== ZMO1869, Ribonuclease I-like protein, Zymomonas mobilis ==

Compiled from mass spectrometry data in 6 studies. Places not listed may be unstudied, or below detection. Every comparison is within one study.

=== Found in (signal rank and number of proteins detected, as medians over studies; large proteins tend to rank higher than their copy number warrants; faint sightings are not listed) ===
cultured cells	#970 of 1500 (6 studies, 590 to 1100)

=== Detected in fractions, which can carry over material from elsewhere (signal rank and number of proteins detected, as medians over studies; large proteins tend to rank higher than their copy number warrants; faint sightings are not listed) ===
cultured cells, culture medium	#340 of 1200 (1 study)

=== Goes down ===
cellobiose-adapted growth vs glucose growth [extracellular fraction (culture supernatant) of Zymomonas mobilis ZM4 expressing Caulobacter crescentus glycosyl hydrolase GH3]: 2.4-fold (n=3)
sucrose-adapted growth vs glucose growth [extracellular fraction (culture supernatant) of Zymomonas mobilis ZM4 expressing Caulobacter crescentus glycosyl hydrolase GH3]: 1.8-fold (n=3)
100% hydrolysate vs minimal medium [Zymomonas mobilis ZM4 cultures grown anaerobically]: 1.7-fold (n=3)